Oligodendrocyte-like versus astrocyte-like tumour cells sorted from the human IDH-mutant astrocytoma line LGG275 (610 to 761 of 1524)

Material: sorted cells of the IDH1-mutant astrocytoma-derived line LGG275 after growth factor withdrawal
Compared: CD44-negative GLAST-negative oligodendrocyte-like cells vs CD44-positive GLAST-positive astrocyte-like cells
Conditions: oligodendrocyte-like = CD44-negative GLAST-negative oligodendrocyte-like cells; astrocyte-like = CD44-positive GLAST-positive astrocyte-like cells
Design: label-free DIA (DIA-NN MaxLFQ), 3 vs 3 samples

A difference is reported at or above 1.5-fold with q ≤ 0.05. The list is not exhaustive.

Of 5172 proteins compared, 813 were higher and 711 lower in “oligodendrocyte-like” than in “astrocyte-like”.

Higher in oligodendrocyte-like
NCBP1, Nuclear cap-binding protein subunit 1 [Q09161] [1.9-fold, 3/3 agree, q=0.002]
SMARCA5, SWI/SNF-related matrix-associated actin-dependent regulator of chromatin subfamily A member 5 [O60264] [1.9-fold, 3/3 agree, q=0.002]
MBTD1, MBT domain-containing protein 1 [Q05BQ5] [1.9-fold, 3/3 agree, q=0.02]
HIRIP3, HIRA-interacting protein 3 [Q9BW71] [1.9-fold, 3/3 agree, q=0.04]
PSPC1, Paraspeckle component 1 [Q8WXF1] [1.9-fold, 3/3 agree, q=0.002]
EXOSC8, Exosome complex component RRP43 [Q96B26] [1.9-fold, 3/3 agree, q=0.003]
ZNF888, Zinc finger protein 888 [P0CJ79] [1.9-fold, 2/2 agree, q=0.04]
CHD8, Chromodomain-helicase-DNA-binding protein 8 [Q9HCK8] [1.9-fold, 3/3 agree, q=0.009]
ISY1, Pre-mRNA-splicing factor ISY1 homolog [Q9ULR0] [1.9-fold, 3/3 agree, q=0.002]
ZMYM2, Zinc finger MYM-type protein 2 [Q9UBW7] [1.9-fold, 3/3 agree, q=0.009]
POLR2D, DNA-directed RNA polymerase II subunit RPB4 [O15514] [1.9-fold, 2/2 agree, q=0.02]
PUS7, Pseudouridylate synthase 7 homolog [Q96PZ0] [1.9-fold, 3/3 agree, q=0.003]
PHF6, PHD finger protein 6 [Q8IWS0] [1.9-fold, 3/3 agree, q=0.001]
SIRT6, NAD-dependent protein deacylase sirtuin-6 [Q8N6T7] [1.9-fold, 3/3 agree, q=0.03]
MDC1, Mediator of DNA damage checkpoint protein 1 [Q14676] [1.9-fold, 3/3 agree, q=0.004]
RCL1, RNA 3'-terminal phosphate cyclase-like protein [Q9Y2P8] [1.9-fold, 3/3 agree, q=0.01]
MORF4L1, Mortality factor 4-like protein 1 [Q9UBU8] [1.9-fold, 3/3 agree, q=0.001]
ZNF384, Zinc finger protein 384 [Q8TF68] [1.9-fold, 3/3 agree, q=0.003]
DPF2, Zinc finger protein ubi-d4 [Q92785] [1.9-fold, 3/3 agree, q=0.006]
ANP32B, Acidic leucine-rich nuclear phosphoprotein 32 family member B [Q92688] [1.9-fold, 3/3 agree, q=0.009]
HMGXB4, HMG domain-containing protein 4 [Q9UGU5] [1.9-fold, 3/3 agree, q=0.03]
SDHB, Succinate dehydrogenase [ubiquinone] iron-sulfur subunit, mitochondrial [P21912] [1.9-fold, 3/3 agree, q=0.01]
LRCH2, Leucine-rich repeat and calponin homology domain-containing protein 2 [Q5VUJ6] [1.9-fold, 3/3 agree, q=0.004]
CELF2, CUGBP Elav-like family member 2 [O95319] [1.9-fold, 3/3 agree, q=0.005]
KDM5C, Lysine-specific demethylase 5C [P41229] [1.9-fold, 3/3 agree, q=0.009]
DDX5, Probable ATP-dependent RNA helicase DDX5 [P17844] [1.9-fold, 3/3 agree, q=0.002]
SMARCD1, SWI/SNF-related matrix-associated actin-dependent regulator of chromatin subfamily D member 1 [Q96GM5] [1.9-fold, 3/3 agree, q=0.002]
SRP14, Signal recognition particle 14 kDa protein [P37108] [1.9-fold, 3/3 agree, q=0.002]
LYAR, Cell growth-regulating nucleolar protein [Q9NX58] [1.9-fold, 3/3 agree, q=0.002]
RPA1, Replication protein A 70 kDa DNA-binding subunit [P27694] [1.8-fold, 3/3 agree, q=0.002]
SALL1, Sal-like protein 1 [Q9NSC2] [1.8-fold, 3/3 agree, q=0.006]
NELFCD, Negative elongation factor C/D [Q8IXH7] [1.8-fold, 3/3 agree, q=0.0009]
MCM2, DNA replication licensing factor MCM2 [P49736] [1.8-fold, 3/3 agree, q=0.007]
MEN1, Menin [O00255] [1.8-fold, 3/3 agree, q=0.004]
EXOSC9, Exosome complex component RRP45 [Q06265] [1.8-fold, 3/3 agree, q=0.009]
GTF3C3, General transcription factor 3C polypeptide 3 [Q9Y5Q9] [1.8-fold, 3/3 agree, q=0.005]
CHTF18, Chromosome transmission fidelity protein 18 homolog [Q8WVB6] [1.8-fold, 3/3 agree, q=0.02]
HNRNPH1, Heterogeneous nuclear ribonucleoprotein H [P31943] [1.8-fold, 3/3 agree, q=0.002]
MTA2, Metastasis-associated protein MTA2 [O94776] [1.8-fold, 3/3 agree, q=0.002]
POLR2G, DNA-directed RNA polymerase II subunit RPB7 [P62487] [1.8-fold, 3/3 agree, q=0.01]
IMP4, U3 small nucleolar ribonucleoprotein protein IMP4 [Q96G21] [1.8-fold, 3/3 agree, q=0.008]
MAP2, Microtubule-associated protein 2 [P11137] [1.8-fold, 3/3 agree, q=0.002]
NSUN2, RNA cytosine C(5)-methyltransferase NSUN2 [Q08J23] [1.8-fold, 3/3 agree, q=0.0009]
PHRF1, PHD and RING finger domain-containing protein 1 [Q9P1Y6] [1.8-fold, 3/3 agree, q=0.02]
GTF2H2/GTF2H2C, General transcription factor IIH subunit 2 [Q13888] [1.8-fold, 3/3 agree, q=0.003]
ZNF219, Zinc finger protein 219 [Q9P2Y4] [1.8-fold, 3/3 agree, q=0.02]
GEMIN8, Gem-associated protein 8 [Q9NWZ8] [1.8-fold, 3/3 agree, q=0.03]
EXOSC4, Exosome complex component RRP41 [Q9NPD3] [1.8-fold, 3/3 agree, q=0.001]
RFC4, Replication factor C subunit 4 [P35249] [1.8-fold, 3/3 agree, q=0.002]
CTNNBL1, Beta-catenin-like protein 1 [Q8WYA6] [1.8-fold, 3/3 agree, q=0.003]
LRWD1, Leucine-rich repeat and WD repeat-containing protein 1 [Q9UFC0] [1.8-fold, 3/3 agree, q=0.003]
NCAPH, Condensin complex subunit 2 [Q15003] [1.8-fold, 3/3 agree, q=0.04]
CPSF6, Cleavage and polyadenylation specificity factor subunit 6 [Q16630] [1.8-fold, 3/3 agree, q=0.001]
PRPF38B, Pre-mRNA-splicing factor 38B [Q5VTL8] [1.8-fold, 3/3 agree, q=0.002]
ZNF362, Zinc finger protein 362 [Q5T0B9] [1.8-fold, 3/3 agree, q=0.03]
SRSF7, Serine/arginine-rich splicing factor 7 [Q16629] [1.8-fold, 3/3 agree, q=0.001]
SCAI, Protein SCAI [Q8N9R8] [1.8-fold, 3/3 agree, q=0.005]
RPF2, Ribosome production factor 2 homolog [Q9H7B2] [1.8-fold, 3/3 agree, q=0.01]
RPL22L1, Ribosomal protein eL22-like [Q6P5R6] [1.8-fold, 3/3 agree, q=0.01]
RECQL, ATP-dependent DNA helicase Q1 [P46063] [1.8-fold, 3/3 agree, q=0.001]
PBRM1, Protein polybromo-1 [Q86U86] [1.8-fold, 3/3 agree, q=0.007]
EXOSC1, Exosome complex component CSL4 [Q9Y3B2] [1.8-fold, 3/3 agree, q=0.004]
RB1, Retinoblastoma-associated protein [P06400] [1.8-fold, 3/3 agree, q=0.004]
NFYC, Nuclear transcription factor Y subunit gamma [Q13952] [1.8-fold, 3/3 agree, q=0.002]
ELAVL1, ELAV-like protein 1 [Q15717] [1.8-fold, 3/3 agree, q=0.003]
CDYL, Chromodomain Y-like protein [Q9Y232] [1.8-fold, 3/3 agree, q=0.008]
EMSY, BRCA2-interacting transcriptional repressor EMSY [Q7Z589] [1.8-fold, 3/3 agree, q=0.005]
RBM27, RNA-binding protein 27 [Q9P2N5] [1.8-fold, 3/3 agree, q=0.009]
ZFP91, E3 ubiquitin-protein ligase ZFP91 [Q96JP5] [1.8-fold, 3/3 agree, q=0.002]
GTF2I, General transcription factor II-I [P78347] [1.8-fold, 3/3 agree, q=0.003]
NSMCE1, Non-structural maintenance of chromosomes element 1 homolog [Q8WV22] [1.8-fold, 3/3 agree, q=0.009]
WDR75, WD repeat-containing protein 75 [Q8IWA0] [1.8-fold, 3/3 agree, q=0.02]
METTL3, N(6)-adenosine-methyltransferase catalytic subunit METTL3 [Q86U44] [1.8-fold, 3/3 agree, q=0.003]
STAG1, Cohesin subunit SA-1 [Q8WVM7] [1.8-fold, 3/3 agree, q=0.003]
ATM, Serine-protein kinase ATM [Q13315] [1.8-fold, 3/3 agree, q=0.007]
CSTF3, Cleavage stimulation factor subunit 3 [Q12996] [1.8-fold, 3/3 agree, q=0.005]

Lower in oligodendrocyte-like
ARL15, ADP-ribosylation factor-like protein 15 [Q9NXU5] [2.1-fold, 2/2 agree, q=0.02]
PCYT2, Ethanolamine-phosphate cytidylyltransferase [Q99447] [2.1-fold, 3/3 agree, q=0.004]
DHCR7, 7-dehydrocholesterol reductase [Q9UBM7] [2.1-fold, 3/3 agree, q=0.001]
PLXNB2, Plexin-B2 [O15031] [2.1-fold, 3/3 agree, q=0.001]
CEND1, Cell cycle exit and neuronal differentiation protein 1 [Q8N111] [2.1-fold, 3/3 agree, q=0.0006]
ELP4, Elongator complex protein 4 [Q96EB1] [2-fold, 2/2 agree, q=0.006]
FHL1, Four and a half LIM domains protein 1 [Q13642] [2-fold, 3/3 agree, q=0.008]
KIF1B, Kinesin-like protein KIF1B [O60333] [2-fold, 3/3 agree, q=0.0007]
PEX6, Peroxisomal ATPase PEX6 [Q13608] [2-fold, 3/3 agree, q=0.004]
HSD17B8, (3R)-3-hydroxyacyl-CoA dehydrogenase [Q92506] [2-fold, 3/3 agree, q=0.001]
RETSAT, All-trans-retinol 13,14-reductase [Q6NUM9] [2-fold, 3/3 agree, q=0.007]
ASMTL, Probable bifunctional dTTP/UTP pyrophosphatase/methyltransferase protein [O95671] [2-fold, 3/3 agree, q=0.001]
WLS, Protein wntless homolog [Q5T9L3] [2-fold, 3/3 agree, q=0.002]
FERMT2, Fermitin family homolog 2 [Q96AC1] [2-fold, 3/3 agree, q=0.0006]
CBS, Cystathionine beta-synthase [P35520] [2-fold, 3/3 agree, q=0.003]
NUDT16, U8 snoRNA-decapping enzyme [Q96DE0] [2-fold, 3/3 agree, q=0.002]
DPYSL3, Dihydropyrimidinase-related protein 3 [Q14195] [2-fold, 3/3 agree, q=0.003]
ACTN1, Alpha-actinin-1 [P12814] [2-fold, 3/3 agree, q=0.003]
PEX3, Peroxisomal biogenesis factor 3 [P56589] [2-fold, 3/3 agree, q=0.002]
SPART, Spartin [Q8N0X7] [2-fold, 3/3 agree, q=0.001]
PFKP, ATP-dependent 6-phosphofructokinase, platelet type [Q01813] [2-fold, 2/2 agree, q=0.004]
TPM1, Tropomyosin alpha-1 chain [P09493] [2-fold, 3/3 agree, q=0.008]
CNTFR, Ciliary neurotrophic factor receptor subunit alpha [P26992] [2-fold, 2/2 agree, q=0.04]
CRELD2, Protein disulfide isomerase CRELD2 [Q6UXH1] [2-fold, 3/3 agree, q=0.01]
SOWAHC, Ankyrin repeat domain-containing protein SOWAHC [Q53LP3] [2-fold, 3/3 agree, q=0.02]
CAMK1, Calcium/calmodulin-dependent protein kinase type 1 [Q14012] [2-fold, 3/3 agree, q=0.01]
ITGAV, Integrin alpha-V [P06756] [2-fold, 3/3 agree, q=0.004]
PNPO, Pyridoxine-5'-phosphate oxidase [Q9NVS9] [2-fold, 3/3 agree, q=0.005]
GSTK1, Glutathione S-transferase kappa 1 [Q9Y2Q3] [2-fold, 3/3 agree, q=0.0009]
DGLUCY, D-glutamate cyclase, mitochondrial [Q7Z3D6] [2-fold, 3/3 agree, q=0.0006]
DNPH1, 5-hydroxymethyl-dUMP N-hydrolase [O43598] [2-fold, 3/3 agree, q=0.003]
FASN, Fatty acid synthase [P49327] [2-fold, 3/3 agree, q=0.003]
LGALS1, Galectin-1 [P09382] [2-fold, 3/3 agree, q=0.003]
APEH, Acylamino-acid-releasing enzyme [P13798] [2-fold, 3/3 agree, q=0.009]
VAV3, Guanine nucleotide exchange factor VAV3 [Q9UKW4] [2-fold, 3/3 agree, q=0.005]
LLGL1, Lethal(2) giant larvae protein homolog 1 [Q15334] [2-fold, 3/3 agree, q=0.001]
OSBPL6, Oxysterol-binding protein-related protein 6 [Q9BZF3] [2-fold, 3/3 agree, q=0.001]
IQGAP2, Ras GTPase-activating-like protein IQGAP2 [Q13576] [2-fold, 3/3 agree, q=0.009]
FLNB, Filamin-B [O75369] [2-fold, 3/3 agree, q=0.002]
HSD17B4, Peroxisomal multifunctional enzyme type 2 [P51659] [2-fold, 3/3 agree, q=0.001]
EPS8, Epidermal growth factor receptor kinase substrate 8 [Q12929] [2-fold, 3/3 agree, q=0.003]
ACOT8, Acyl-coenzyme A thioesterase 8 [O14734] [2-fold, 3/3 agree, q=0.004]
PTGR1, Prostaglandin reductase 1 [Q14914] [2-fold, 3/3 agree, q=0.01]
SLC30A1, Proton-coupled zinc antiporter SLC30A1 [Q9Y6M5] [2-fold, 3/3 agree, q=0.02]
ELOC, Elongin-C [Q15369] [2-fold, 3/3 agree, q=0.04]
SIPA1L1, Signal-induced proliferation-associated 1-like protein 1 [O43166] [2-fold, 3/3 agree, q=0.003]
ARL6IP5, PRA1 family protein 3 [O75915] [1.9-fold, 3/3 agree, q=0.002]
GPHN, Gephyrin [Q9NQX3] [1.9-fold, 3/3 agree, q=0.001]
ITGA7, Integrin alpha-7 [Q13683] [1.9-fold, 3/3 agree, q=0.003]
BSCL2, Seipin [Q96G97] [1.9-fold, 2/2 agree, q=0.02]
RAPH1, Ras-associated and pleckstrin homology domains-containing protein 1 [Q70E73] [1.9-fold, 2/2 agree, q=0.03]
PEX14, Peroxisomal membrane protein PEX14 [O75381] [1.9-fold, 3/3 agree, q=0.002]
TBC1D20, TBC1 domain family member 20 [Q96BZ9] [1.9-fold, 3/3 agree, q=0.008]
PLP1, Myelin proteolipid protein [P60201] [1.9-fold, 3/3 agree, q=0.03]
NECTIN2, Nectin-2 [Q92692] [1.9-fold, 3/3 agree, q=0.001]
MPDZ, Multiple PDZ domain protein [O75970] [1.9-fold, 3/3 agree, q=0.002]
LRRFIP2, Leucine-rich repeat flightless-interacting protein 2 [Q9Y608] [1.9-fold, 2/2 agree, q=0.04]
GNB4, Guanine nucleotide-binding protein subunit beta-4 [Q9HAV0] [1.9-fold, 3/3 agree, q=0.006]
DECR2, Peroxisomal 2,4-dienoyl-CoA reductase [(3E)-enoyl-CoA-producing] [Q9NUI1] [1.9-fold, 3/3 agree, q=0.001]
ITGB1, Integrin beta-1 [P05556] [1.9-fold, 3/3 agree, q=0.002]
KHDRBS2, KH domain-containing, RNA-binding, signal transduction-associated protein 2 [Q5VWX1] [1.9-fold, 3/3 agree, q=0.005]
IL1RAP, Interleukin-1 receptor accessory protein [Q9NPH3] [1.9-fold, 2/2 agree, q=0.008]
SQSTM1, Sequestosome-1 [Q13501] [1.9-fold, 3/3 agree, q=0.005]
RRAS2, Ras-related protein R-Ras2 [P62070] [1.9-fold, 3/3 agree, q=0.001]
B4GAT1, Beta-1,4-glucuronyltransferase 1 [O43505] [1.9-fold, 3/3 agree, q=0.001]
SCP2, Sterol carrier protein 2 [P22307] [1.9-fold, 3/3 agree, q=0.002]
PBXIP1, Pre-B-cell leukemia transcription factor-interacting protein 1 [Q96AQ6] [1.9-fold, 3/3 agree, q=0.01]
CRYBG3, Very large A-kinase anchor protein [Q68DQ2] [1.9-fold, 2/2 agree, q=0.008]
ARHGEF6, Rho guanine nucleotide exchange factor 6 [Q15052] [1.9-fold, 3/3 agree, q=0.004]
CRYL1, Lambda-crystallin homolog [Q9Y2S2] [1.9-fold, 3/3 agree, q=0.006]
NMD3, 60S ribosomal export protein NMD3 [Q96D46] [1.9-fold, 3/3 agree, q=0.002]
MFGE8, Lactadherin [Q08431] [1.9-fold, 2/2 agree, q=0.008]
ELMO2, Engulfment and cell motility protein 2 [Q96JJ3] [1.9-fold, 3/3 agree, q=0.003]
CHDH, Choline dehydrogenase, mitochondrial [Q8NE62] [1.9-fold, 3/3 agree, q=0.004]
SH3GL1, Endophilin-A2 [Q99961] [1.9-fold, 3/3 agree, q=0.002]
KRAS, GTPase KRas [P01116] [1.9-fold, 3/3 agree, q=0.01]